**Staphylococcus aureus SAUSA300_0384 Uncharacterized protein**

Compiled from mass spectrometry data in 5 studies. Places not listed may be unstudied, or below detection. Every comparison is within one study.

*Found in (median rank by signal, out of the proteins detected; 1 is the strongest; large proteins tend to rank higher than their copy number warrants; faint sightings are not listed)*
• cultured cells	rank 830 of 1600 (4 studies, 600 to 1200)

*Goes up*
• Staphylococcus aureus USA300 Lac (JE2) cells; 6 µM L15 (5 h) vs DMSO: 1.6-fold (n=4)
• cells of Staphylococcus aureus USA300 LAC grown in TSB; 16 h vs 3 h of growth: 2.6-fold (n=4)
• Staphylococcus aureus JE2 (MRSA) cultures grown on agar; growth on bovine serum vs growth on BHI: 3-fold (n=5)
• Staphylococcus aureus JE2 (MRSA) cultures grown on agar; growth in milk vs growth on BHI: 2.3-fold (n=5)